**Phosphoserine phosphatase (serB), Escherichia coli**

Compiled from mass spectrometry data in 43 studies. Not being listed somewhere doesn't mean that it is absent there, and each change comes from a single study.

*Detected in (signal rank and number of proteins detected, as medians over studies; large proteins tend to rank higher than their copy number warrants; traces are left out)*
- cultured cells (Escherichia coli with Escherichia virus T7) [#640 of 2700 (1 study)]
- cultured cells (Escherichia coli with Piromyces finnis) [#500 of 1600 (1 study)]
- cultured cells [#1000 of 2000 (36 studies, middle half 830 to 1200)]
- biofilm [#1100 of 2100 (2 studies, 970 to 1200)]
- cultured cells (Escherichia coli with Escherichia phage hildybeyeler) [#1500 of 2400 (1 study)]

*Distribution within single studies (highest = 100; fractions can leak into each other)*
- fractions of cultured cells: membrane vesicles 100, membrane vesicles, gradient fraction 8 99, membrane vesicles, gradient fraction 7 81, membrane vesicles, gradient fraction 10 78, down to membrane vesicles, gradient fraction 3 40

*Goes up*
- 90 min outgrowth vs stationary phase (0 min), in Escherichia coli K-12 cells growing in LB: 7.2-fold (n=2)
- hfq deletion vs wild type, in Escherichia coli K-12 MG1655 cells grown in Gutnick minimal medium and nitrogen-starved for 24 h: 1.3-fold (n=3)

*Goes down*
- norvaline added vs no addition, editing-deficient IleRS with clpB deletion, in Escherichia coli K-12 cells: 1.5-fold (n=4)
- periplasmic hGH production (OmpA signal peptide) vs empty vector, in Escherichia coli W3110 Δrha cells carrying a rhamnose-inducible expression vector, grown in LB: quantified only in empty vector (n=3)
- periplasmic hGH production (PhoA signal peptide) vs empty vector, in Escherichia coli W3110 Δrha cells carrying a rhamnose-inducible expression vector, grown in LB: quantified only in empty vector (n=3)
- sdsR deletion vs wild type, in Escherichia coli K-12 MG1655 cells grown in Gutnick minimal medium and nitrogen-starved for 24 h: 1.4-fold (n=3)
- stationary phase (22 h) vs exponential phase (3 h), in Escherichia coli BLR(DE3) cells grown in Luria Bertani broth: 3.3-fold (n=5)